Title: PTGR2 Uncharacterized protein, Canis lupus

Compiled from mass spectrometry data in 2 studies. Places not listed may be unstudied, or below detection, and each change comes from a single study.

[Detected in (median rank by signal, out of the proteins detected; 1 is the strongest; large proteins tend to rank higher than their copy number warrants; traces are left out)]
* endothelial colony-forming cells; no. 3500 of 7200 (1 study)

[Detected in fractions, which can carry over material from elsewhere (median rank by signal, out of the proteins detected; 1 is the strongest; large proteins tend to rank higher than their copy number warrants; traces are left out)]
* duodenum, mucus; no. 410 of 3300 (1 study)
* jejunum, mucus; no. 460 of 3500 (1 study)
* distal colon, mucus; no. 620 of 3600 (1 study)
* cecum, mucus; no. 580 of 2700 (1 study)
* proximal colon, mucus; no. 740 of 3200 (1 study)
* ileum, mucus; no. 830 of 3100 (1 study)